**Proteome of extracellular vesicles released by untreated mouse MH-S alveolar macrophages (rows 1–305 of 4271)**

Extracellular vesicles were collected from the mouse alveolar macrophage cell line MH-S grown in serum-free medium without cigarette smoke extract. These vesicles are taken up by neighbouring lung epithelial cells and can protect them from influenza infection. This untreated condition serves as the baseline in a study of how cigarette smoke extract changes vesicle cargo.

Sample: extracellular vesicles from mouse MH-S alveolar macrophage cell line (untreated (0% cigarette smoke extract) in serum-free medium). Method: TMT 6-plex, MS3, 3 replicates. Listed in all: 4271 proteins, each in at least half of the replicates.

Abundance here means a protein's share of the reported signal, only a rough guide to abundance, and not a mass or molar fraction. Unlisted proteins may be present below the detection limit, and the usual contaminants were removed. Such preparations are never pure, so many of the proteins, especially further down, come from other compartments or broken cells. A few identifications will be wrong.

Actb (Actin, beta): 1.1%; Cap1 (Adenylyl cyclase-associated protein): 0.8%; Hspa8 (Heat shock cognate 71 kDa protein): 0.8%, annotated in: cytoplasm and melanosome; Eno1 (Enolase 1, alpha non-neuron): 0.75%; Eef1a1 (Elongation factor 1-alpha 1): 0.72%, annotated in: cytoplasm and nucleus; Gm3839 (Glyceraldehyde-3-phosphate dehydrogenase): 0.68%; Myh9 (Myosin-9): 0.67%, annotated in: cytoplasm and cytoskeleton; Hsp90ab1 (Heat shock protein 84b): 0.65%; Atp1a1 (Sodium/potassium-transporting ATPase subunit alpha-1): 0.55%, annotated in: cell membrane and basolateral cell membrane; Pkm (Pyruvate kinase PKM): 0.53%, annotated in: cytoplasm and nucleus; Pgk1 (Phosphoglycerate kinase 1): 0.47%, annotated in: cytoplasm and cytosol; Prdx1 (Peroxiredoxin-1): 0.46%, annotated in: cytoplasm; Eef2 (Elongation factor 2): 0.44%, annotated in: cytoplasm and nucleus; Aldoa (Fructose-bisphosphate aldolase): 0.44%; Tln1 (Talin-1): 0.43%, annotated in: cell projection and ruffle membrane; Cltc (MKIAA0034 protein): 0.41%; Dync1h1 (Cytoplasmic dynein 1 heavy chain 1): 0.41%, annotated in: cytoplasm and cytoskeleton; Iqgap1 (Ras GTPase-activating-like protein IQGAP1): 0.36%, annotated in: cell membrane and nucleus; Plec (Plectin): 0.36%, annotated in: cytoplasm and cytoskeleton; Pgam1 (Phosphoglycerate mutase): 0.35%; Ncl (Nucleolin): 0.32%, annotated in: nucleus and nucleolus.
Cfl1 (Cofilin 1, non-muscle): 0.32%; Vim (Vimentin): 0.31%; Flna (Filamin, alpha): 0.31%; Msn (Moesin): 0.3%, annotated in: cell membrane and cytoplasm; Tpi1 (Triosephosphate isomerase): 0.3%, annotated in: cytoplasm; Actn4 (Actinin alpha 4): 0.3%; Hspa4 (MKIAA4025 protein): 0.29%; Rrbp1 (Ribosome-binding protein 1): 0.29%; Hsp90aa1 (Heat shock protein HSP 90-alpha): 0.29%, annotated in: nucleus and cytoplasm; Eprs (Glutamyl-prolyl-tRNA synthetase): 0.29%; Lcp1 (Plastin-2): 0.28%, annotated in: cytoplasm and cytoskeleton; Stip1 (Stress-induced-phosphoprotein 1): 0.28%, annotated in: cytoplasm and nucleus; Ptprc (Receptor-type tyrosine-protein phosphatase C): 0.28%, annotated in: cell membrane and membrane raft; Anpep (Aminopeptidase N): 0.28%, annotated in: cell membrane; Myof (Myof protein): 0.28%; Ppia (Peptidyl-prolyl cis-trans isomerase): 0.26%; Ywhaz (14-3-3 protein zeta/delta): 0.26%, annotated in: cytoplasm and melanosome; Tubb5 (Tubulin beta-5 chain): 0.25%, annotated in: cytoplasm and cytoskeleton; Vcp (Transitional endoplasmic reticulum ATPase): 0.25%, annotated in: cytoplasm and cytosol; Ahnak (AHNAK nucleoprotein (desmoyokin)): 0.24%; Hnrnpu (Uncharacterized protein): 0.23%.
Hspa5 (Endoplasmic reticulum chaperone BiP): 0.23%, annotated in: endoplasmic reticulum and melanosome; Ldha (L-lactate dehydrogenase): 0.23%; Tfrc (Transferrin receptor, isoform CRA_a): 0.22%; Fasn (Fatty acid synthase): 0.22%, annotated in: cytoplasm and melanosome; Tkt (Transketolase): 0.22%; Aars1 (Alanine--tRNA ligase, cytoplasmic): 0.22%, annotated in: cytoplasm and nucleus; Pdcd6ip (Programmed cell death 6-interacting protein): 0.21%, annotated in: cytoplasm and cytosol; Plxnb2 (Plexin-B2): 0.21%, annotated in: cell membrane; Tuba1c (Tubulin alpha chain): 0.21%; Gdi2 (Rab GDP dissociation inhibitor): 0.2%; Cct8 (MKIAA0002 protein): 0.2%; Atp2b1 (Plasma membrane calcium-transporting ATPase 1): 0.2%, annotated in: cell membrane and basolateral cell membrane; Cct2 (Chaperonin subunit 2 (Beta), isoform CRA_a): 0.19%; Nolc1 (Nucleolar and coiled-body phosphoprotein 1): 0.19%; Eif3a (Eukaryotic translation initiation factor 3 subunit A): 0.19%, annotated in: cytoplasm and cytoskeleton; Cct5 (T-complex protein 1 subunit epsilon): 0.19%, annotated in: cytoplasm and cytoskeleton; Serpinb1a (Leukocyte elastase inhibitor A): 0.19%, annotated in: secreted and cytoplasm; Gpi (Glucose-6-phosphate isomerase): 0.18%, annotated in: cytoplasm and secreted; Eef1g (Elongation factor 1-gamma): 0.18%; Pfn1 (Profilin): 0.18%; Ptpn6 (Tyrosine-protein phosphatase non-receptor type 6): 0.17%, annotated in: cytoplasm and nucleus.
Lrp1 (Low density lipoprotein receptor-related protein 1): 0.17%; Nasp (Nuclear autoantigenic sperm protein): 0.17%, annotated in: cytoplasm and nucleus; Cct7 (T-complex protein 1 subunit eta): 0.16%, annotated in: cytoplasm; Pdia3 (Protein disulfide-isomerase A3): 0.16%, annotated in: endoplasmic reticulum and melanosome; Coro1c (Coronin): 0.16%; Cct3 (T-complex protein 1 subunit gamma): 0.16%; Rpl6 (Large ribosomal subunit protein eL6): 0.16%, annotated in: cytoplasm and cytosol; Lmna (Prelamin-A/C): 0.16%, annotated in: nucleus and nucleoplasm; Psap (Uncharacterized protein): 0.16%; Fkbp4 (Peptidyl-prolyl cis-trans isomerase FKBP4): 0.16%, annotated in: cytoplasm and cytosol; Atp6v1a (V-type proton ATPase catalytic subunit A): 0.16%, annotated in: cytoplasm and cytosol; Vps13c (Intermembrane lipid transfer protein VPS13C): 0.16%, annotated in: mitochondrion and lipid droplet; Uba1 (Uncharacterized protein): 0.16%; Flnb (Filamin-B): 0.16%, annotated in: cytoplasm and cell cortex; Rpl4 (Large ribosomal subunit protein uL4): 0.16%, annotated in: cytoplasm; Lgals1 (Galectin-1): 0.15%, annotated in: secreted and extracellular space; Hspd1 (60 kDa heat shock protein, mitochondrial): 0.15%, annotated in: mitochondrion; Anxa3 (Annexin A3): 0.15%; Eea1 (Early endosome antigen 1): 0.15%, annotated in: cytoplasm and early endosome membrane; Hnrnpab (Heterogeneous nuclear ribonucleoprotein A/B, isoform CRA_c): 0.15%; Cct6a (Chaperonin containing Tcp1, subunit 6a (Zeta)): 0.15%.
Vars1 (Valine--tRNA ligase): 0.15%; Tcp1 (T-complex protein 1 subunit alpha): 0.15%, annotated in: cytoplasm and cytosol; Nudc (Nuclear migration protein nudC): 0.15%, annotated in: cytoplasm and cytoskeleton; Gnai2 (Guanine nucleotide-binding protein G(i) subunit alpha-2): 0.14%, annotated in: cytoplasm and cytoskeleton; Mvp (Major vault protein): 0.14%, annotated in: cytoplasm and nucleus; Calr (Calreticulin): 0.14%; Tpt1 (Translationally-controlled tumor protein): 0.14%, annotated in: cytoplasm; Rpl3 (Uncharacterized protein): 0.14%; Pcna (Proliferating cell nuclear antigen): 0.14%, annotated in: nucleus; Eif3c (Eukaryotic translation initiation factor 3 subunit C): 0.14%, annotated in: cytoplasm; Ahcy (Adenosylhomocysteinase): 0.14%; Anxa2 (Annexin): 0.14%; Hsp90b1 (Heat shock protein 90, beta (Grp94), member 1): 0.14%; Capzb (F-actin-capping protein subunit beta): 0.14%; H2-D1 (H-2 class I histocompatibility antigen, D-D alpha chain): 0.14%, annotated in: membrane; Hnrnpa2b1 (Heterogeneous nuclear ribonucleoproteins A2/B1): 0.14%, annotated in: nucleus and nucleoplasm; Anxa1 (Annexin): 0.14%; Lgals3 (Galectin): 0.14%; Rps3a (Small ribosomal subunit protein eS1): 0.13%, annotated in: cytoplasm and nucleus; Slk (Slk protein): 0.13%; Anxa6 (Annexin A6): 0.13%, annotated in: cytoplasm and melanosome.
Actr3 (Uncharacterized protein): 0.13%; Tcof1 (Treacle protein): 0.13%, annotated in: nucleus and nucleolus; Kif5b (Kinesin-1 heavy chain): 0.13%, annotated in: cytoplasm and cytoskeleton; Pabpc1 (Polyadenylate-binding protein 1): 0.13%, annotated in: cytoplasm and stress granule; Eif3b (Eukaryotic translation initiation factor 3 subunit B): 0.13%, annotated in: cytoplasm and stress granule; Hspa9 (Stress-70 protein, mitochondrial): 0.13%, annotated in: mitochondrion and nucleus; Psmd2 (26S proteasome non-ATPase regulatory subunit 2): 0.13%; Lars1 (Leucine--tRNA ligase, cytoplasmic): 0.13%, annotated in: cytoplasm; Ranbp2 (E3 SUMO-protein ligase RanBP2): 0.13%, annotated in: nucleus and nuclear pore complex; Basp1 (Brain acid soluble protein 1): 0.12%, annotated in: cell membrane and cell projection; Itgb1 (Integrin beta-1): 0.12%, annotated in: cell membrane and cell projection; Rpl7a (60S ribosomal protein L7a): 0.12%; Anxa4 (Annexin A4): 0.12%, annotated in: zymogen granule membrane; Wdr1 (WD repeat-containing protein 1): 0.12%, annotated in: cytoplasm and cytoskeleton; Pgd (6-phosphogluconate dehydrogenase, decarboxylating): 0.12%, annotated in: cytoplasm; Eef1d (Elongation factor 1-delta): 0.12%; Dpysl2 (Dihydropyrimidinase-related protein 2): 0.12%, annotated in: cytoplasm and cytosol; Tars1 (Threonine--tRNA ligase 1, cytoplasmic): 0.12%, annotated in: cytoplasm; Map4 (Microtubule-associated protein 4): 0.12%, annotated in: cytoplasm and cytoskeleton; Rab1 (RAB1, member RAS oncogene family, isoform CRA_a): 0.12%; Cd44 (CD44 antigen): 0.12%.
Anxa5 (Annexin A5): 0.12%; Gars1 (Glycine--tRNA ligase): 0.12%, annotated in: cytoplasm and mitochondrion; Npm1 (Nucleophosmin): 0.12%; Psmd1 (26S proteasome non-ATPase regulatory subunit 1): 0.12%; Stmn1 (Stathmin): 0.12%; Acsl4 (Long-chain-fatty-acid--CoA ligase 4): 0.12%, annotated in: mitochondrion and peroxisome; Pfkp (ATP-dependent 6-phosphofructokinase): 0.12%; Rps27a (Ubiquitin-ribosomal protein eS31 fusion protein): 0.12%, annotated in: cytoplasm and nucleus; G6pdx (Glucose-6-phosphate 1-dehydrogenase): 0.12%; Atp6v1b2 (V-type proton ATPase subunit B, brain isoform): 0.12%, annotated in: apical cell membrane and melanosome; Rnh1 (Ribonuclease inhibitor): 0.12%; Ctsb (Cathepsin B): 0.12%, annotated in: lysosome and melanosome; Eif4a1 (Uncharacterized protein): 0.12%; Rps6-ps4 (40S ribosomal protein S6): 0.11%; Psmc3 (26S proteasome regulatory subunit 6A): 0.11%, annotated in: cytoplasm and nucleus; Gsn (Gelsolin, isoform CRA_c): 0.11%; Akr1a1 (Aldo-keto reductase family 1, member A4 (Aldehyde reductase)): 0.11%; Ran (GTP-binding nuclear protein Ran): 0.11%; Slc3a2 (Amino acid transporter heavy chain SLC3A2): 0.11%, annotated in: apical cell membrane and cell membrane; Myo1d (Unconventional myosin-Id): 0.11%, annotated in: cytoplasm and perikaryon; Tpp2 (Uncharacterized protein): 0.11%.
Macf1 (Microtubule-actin cross-linking factor 1): 0.11%; Akr1b3 (MCG6067, isoform CRA_b): 0.11%; Acly (ATP-citrate synthase): 0.11%, annotated in: cytoplasm and cytosol; Grn (Uncharacterized protein): 0.11%; Ctsd (Uncharacterized protein): 0.11%; Pa2g4 (Proliferation-associated protein 2G4): 0.11%, annotated in: cytoplasm and nucleus; Ywhae (14-3-3 protein epsilon): 0.11%, annotated in: nucleus and cytoplasm; P4hb (Protein disulfide-isomerase): 0.11%, annotated in: endoplasmic reticulum and melanosome; Shtn1 (Shootin-1): 0.11%, annotated in: perikaryon and cell projection; Ipo5 (Importin-5): 0.11%, annotated in: cytoplasm and nucleus; Myl6 (MCG140959, isoform CRA_a): 0.11%; Serbp1 (SERPINE1 mRNA-binding protein 1): 0.11%, annotated in: cytoplasm and nucleus; St13 (Uncharacterized protein): 0.11%; Capg (Capping protein (Actin filament), gelsolin-like): 0.11%; Mdh1 (Malate dehydrogenase, cytoplasmic): 0.11%, annotated in: cytoplasm and cytosol; Phgdh (D-3-phosphoglycerate dehydrogenase): 0.11%; Taldo1 (Transaldolase): 0.11%, annotated in: nucleus and cytoplasm; Hsph1 (Heat shock protein 105 kDa): 0.11%, annotated in: cytoplasm and nucleus; Yars1 (Tyrosine--tRNA ligase, cytoplasmic): 0.11%, annotated in: cytoplasm and nucleus; Ywhab (14-3-3 protein beta/alpha): 0.1%, annotated in: cytoplasm and melanosome; Park7 (Parkinson disease protein 7 homolog): 0.1%, annotated in: cell membrane and cytoplasm.
Rars1 (Arginine--tRNA ligase, cytoplasmic): 0.1%, annotated in: cytoplasm and cytosol; Mdh2 (Malate dehydrogenase, mitochondrial): 0.1%, annotated in: mitochondrion; Mthfd1 (Uncharacterized protein): 0.1%; Sars1 (Serine--tRNA ligase, cytoplasmic): 0.1%, annotated in: cytoplasm and nucleus; Ddb1 (DNA damage-binding protein 1): 0.1%, annotated in: cytoplasm and nucleus; Cct4 (T-complex protein 1 subunit delta): 0.1%, annotated in: cytoplasm and melanosome; Bsg (Basigin): 0.1%; Gapdh (Glyceraldehyde-3-phosphate dehydrogenase): 0.1%; Prep (Uncharacterized protein): 0.1%; Snx2 (Sorting nexin-2): 0.1%, annotated in: early endosome membrane and cell projection; Calm2 (Calmodulin-2): 0.1%, annotated in: cytoplasm and cytoskeleton; Tpm3 (Tropomyosin alpha-3 chain): 0.1%; Smc2 (Structural maintenance of chromosomes protein 2): 0.1%, annotated in: nucleus and cytoplasm; Ywhah (14-3-3 protein eta): 0.099%, annotated in: cytoplasm; Ddx5 (Ddx5 protein): 0.099%; Gnb1 (Uncharacterized protein): 0.099%; Hmgb1 (Uncharacterized protein): 0.098%; Usp5 (Ubiquitin carboxyl-terminal hydrolase 5): 0.098%, annotated in: cytoplasm and stress granule; Itga5 (Integrin alpha 5 (Fibronectin receptor alpha)): 0.097%; Pgm2 (Pgm2 protein): 0.097%; Myo1e (Unconventional myosin-Ie): 0.096%, annotated in: cytoplasm and cell junction.
Hist1h1d (H15 domain-containing protein): 0.096%; Abcb1b (ATP-dependent translocase ABCB1): 0.096%, annotated in: cell membrane and apical cell membrane; Rab7 (Ras-related protein Rab-7a): 0.096%; Ide (Insulin-degrading enzyme): 0.095%; Arhgdib (Rho GDP-dissociation inhibitor 2): 0.095%, annotated in: cytoplasm and cytosol; Eif5a (Eukaryotic translation initiation factor 5A-1): 0.093%, annotated in: cytoplasm and nucleus; Psme1 (Proteasome activator complex subunit 1): 0.091%; Prpf8 (Pre-mRNA-processing-splicing factor 8): 0.091%, annotated in: nucleus; Eif3l (Eukaryotic translation initiation factor 3 subunit L): 0.09%, annotated in: cytoplasm; Vwa5a (von Willebrand factor A domain-containing protein 5A): 0.09%; Niban1 (Protein Niban 1): 0.09%, annotated in: cytoplasm and membrane; Hnrnpl (Heterogeneous nuclear ribonucleoprotein L): 0.09%; Tagln2 (Transgelin-2): 0.09%; Gm20390 (Nucleoside diphosphate kinase): 0.09%; Rhoa (Transforming protein RhoA): 0.09%, annotated in: cell membrane and cytoplasm; Rpl7 (Large ribosomal subunit protein uL30): 0.09%, annotated in: cytoplasm; Atic (Bifunctional purine biosynthesis protein ATIC): 0.089%, annotated in: cytoplasm and cytosol; Psma1 (Proteasome subunit alpha type): 0.089%; Txn (Thioredoxin): 0.089%, annotated in: nucleus and cytoplasm; Por (NADPH--cytochrome P450 reductase): 0.089%, annotated in: endoplasmic reticulum; Dctn1 (Uncharacterized protein): 0.088%.
Ehd1 (EH-domain containing 1): 0.088%; Hnrnpk (Hnrpk protein): 0.088%; Serpinb6a (Serine (or cysteine) peptidase inhibitor, clade B, member 6a): 0.088%; Dhx15 (ATP-dependent RNA helicase DHX15): 0.088%, annotated in: nucleus and nucleolus; Ywhag (14-3-3 protein gamma subtype): 0.087%; Cndp2 (Cytosolic non-specific dipeptidase): 0.087%, annotated in: cytoplasm; Psat1 (Phosphoserine aminotransferase): 0.087%; Actr2 (Actin-related protein 2): 0.087%, annotated in: cytoplasm and cytoskeleton; Mars1 (Methionine--tRNA ligase, cytoplasmic): 0.087%, annotated in: cytoplasm and cytosol; Gspt1 (Eukaryotic peptide chain release factor GTP-binding subunit ERF3A): 0.087%; Ak2 (Adenylate kinase 2, mitochondrial): 0.087%, annotated in: mitochondrion; Eif5 (Eukaryotic translation initiation factor 5): 0.087%; Lmnb1 (Lamin-B1): 0.086%, annotated in: nucleus; Eif3h (Eukaryotic translation initiation factor 3 subunit H): 0.085%; Cotl1 (Cotl1 protein): 0.085%; H2bc3 (Histone H2B type 1-B): 0.085%, annotated in: nucleus and chromosome; Smc4 (Structural maintenance of chromosomes protein): 0.085%; Opa1 (Dynamin-like GTPase OPA1, mitochondrial): 0.085%, annotated in: mitochondrion; Ppp2r1a (Serine/threonine-protein phosphatase 2A 65 kDa regulatory subunit A alpha isoform): 0.085%, annotated in: cytoplasm and nucleus; Plxna1 (Plexin-A1): 0.085%, annotated in: cell membrane; Rps16-ps2 (Rps16 protein): 0.085%.
Cse1l (Exportin-2): 0.085%, annotated in: cytoplasm and nucleus; Clip1 (CAP-Gly domain-containing linker protein 1): 0.084%, annotated in: cytoplasm and cytoskeleton; Rack1 (Small ribosomal subunit protein RACK1): 0.084%, annotated in: cell membrane and cytoplasm; Nars1 (Asparagine--tRNA ligase, cytoplasmic): 0.084%, annotated in: cytoplasm; Rap1b (RAS related protein 1b): 0.084%; Alcam (CD166 antigen): 0.083%; Psma6 (Proteasome subunit alpha type-6): 0.083%, annotated in: cytoplasm and nucleus; Kpnb1 (Uncharacterized protein): 0.083%; Gart (Trifunctional purine biosynthetic protein adenosine-3): 0.083%; Copa (Coatomer subunit alpha): 0.083%, annotated in: cytoplasm and Golgi; Smc3 (Structural maintenance of chromosomes protein 3): 0.082%, annotated in: nucleus and chromosome; Nrdc (Nardilysin): 0.082%, annotated in: mitochondrion and cell projection; Smc1a (Structural maintenance of chromosomes protein 1A): 0.082%, annotated in: nucleus and chromosome; Rac1 (RAS-related C3 botulinum substrate 1, isoform CRA_a): 0.082%; Nptn (Neuroplastin): 0.081%, annotated in: cell membrane and postsynaptic density; Ppid (Peptidyl-prolyl cis-trans isomerase D): 0.081%, annotated in: cytoplasm and nucleus; Got1 (Aspartate aminotransferase, cytoplasmic): 0.081%, annotated in: cytoplasm; Coro1a (Coronin): 0.081%; Actn1 (Alpha actinin 1a): 0.081%; Icam1 (Uncharacterized protein): 0.081%; Scp2 (Sterol carrier protein 2): 0.081%, annotated in: cytoplasm and peroxisome.
Lasp1 (LIM and SH3 protein 1, isoform CRA_b): 0.08%; Gcn1 (Stalled ribosome sensor GCN1): 0.08%, annotated in: cytoplasm; Mapre1 (Microtubule-associated protein RP/EB family member 1): 0.079%, annotated in: cytoplasm and cytoskeleton; Cdc37 (Hsp90 co-chaperone Cdc37): 0.079%, annotated in: cytoplasm; Abce1 (Uncharacterized protein): 0.079%; Rpl10a (Ribosomal protein): 0.079%; Psma7 (Proteasome subunit alpha type): 0.078%; Syncrip (Heterogeneous nuclear ribonucleoprotein Q): 0.078%; Top2a (DNA topoisomerase 2-alpha): 0.078%, annotated in: cytoplasm and nucleus; Ass1 (Argininosuccinate synthase): 0.078%; Snd1 (Staphylococcal nuclease domain-containing protein 1): 0.078%, annotated in: cytoplasm and nucleus; Eef1b (Elongation factor 1-beta): 0.077%; Rdx (Radixin): 0.077%, annotated in: cell membrane and cytoplasm; Ruvbl1 (RuvB-like helicase): 0.077%; Rps19 (Rps19 protein): 0.077%; Uap1l1 (UDP-N-acetylhexosamine pyrophosphorylase-like protein 1): 0.076%; Dhx9 (ATP-dependent RNA helicase A): 0.076%; Rpl5 (Large ribosomal subunit protein uL18): 0.076%; Epb4.1l2 (Protein 4.1G): 0.076%; Vat1 (Vat1 protein): 0.076%; Ap2b1 (AP complex subunit beta): 0.076%.
Strap (Serine/threonine kinase receptor associated protein): 0.075%; Ddx21 (DEAD (Asp-Glu-Ala-Asp) box polypeptide 21): 0.075%; Sod1 (Superoxide dismutase [Cu-Zn]): 0.075%, annotated in: cytoplasm and nucleus; Ola1 (Obg-like ATPase 1): 0.074%, annotated in: cytoplasm and nucleus; Ybx1 (Y box protein 1): 0.074%; Xdh (Xanthine dehydrogenase/oxidase): 0.074%, annotated in: cytoplasm and peroxisome; Ctps1 (CTP synthase 1): 0.074%, annotated in: cytoplasm and cytosol; Fermt3 (Fermitin family homolog 3): 0.074%, annotated in: cell projection and podosome; Rpl17 (Rpl17 protein): 0.074%; Pcbp1 (Poly(rC)-binding protein 1): 0.073%, annotated in: nucleus and cytoplasm; Inpp5d (Phosphatidylinositol 3,4,5-trisphosphate 5-phosphatase 1): 0.073%, annotated in: cytoplasm and cell membrane; Khsrp (Far upstream element-binding protein 2): 0.073%, annotated in: nucleus and cytoplasm; Eif3i (Eukaryotic translation initiation factor 3 subunit I): 0.073%, annotated in: cytoplasm; Ehd4 (EH-domain containing 4): 0.073%; Atp6v1c1 (V-type proton ATPase subunit C 1): 0.073%, annotated in: cytoplasmic vesicle and secretory vesicle; Cmpk1 (UMP-CMP kinase): 0.073%, annotated in: nucleus and cytoplasm; Dstn (Destrin): 0.073%; Rpl21 (Large ribosomal subunit protein eL21): 0.073%, annotated in: cytoplasm and cytosol; Asns (Asparagine synthetase [glutamine-hydrolyzing]): 0.073%; Rps17 (Uncharacterized protein): 0.072%; Psmd3 (26S proteasome non-ATPase regulatory subunit 3): 0.072%.
Pacsin2 (Protein kinase C and casein kinase substrate in neurons protein 2): 0.072%, annotated in: cytoplasm and cytoskeleton; Rps2 (Uncharacterized protein): 0.072%; Arf3 (ADP-ribosylation factor 3): 0.072%, annotated in: Golgi and cytoplasm; Hmgb2 (High mobility group protein B2): 0.072%, annotated in: nucleus and chromosome; Rpl28 (Ribosomal protein L28): 0.072%; Rpl13 (Large ribosomal subunit protein eL13): 0.072%, annotated in: cytoplasm; Rpl18a (60S ribosomal protein L18a): 0.072%; Sf3b1 (Splicing factor 3B subunit 1): 0.072%; Gfpt1 (Glutamine--fructose-6-phosphate aminotransferase [isomerizing] 1): 0.072%; Psmc2 (26S proteasome regulatory subunit 7): 0.072%; Snx5 (Sorting nexin): 0.072%.

Cytoskeletal proteins such as actin, myosin-9 and talin-1, glycolytic enzymes and heat shock chaperones rank highest, which is common in vesicle preparations from cultured cells. The vesicle biogenesis protein Alix (Pdcd6ip), plasma membrane proteins such as the sodium/potassium ATPase and transferrin receptor, and the leukocyte phosphatase CD45 (Ptprc) are also well represented, consistent with membrane-derived vesicles from an immune cell. Vesicle isolates can carry co-purified non-vesicular material, so not every protein listed is necessarily packaged inside vesicles.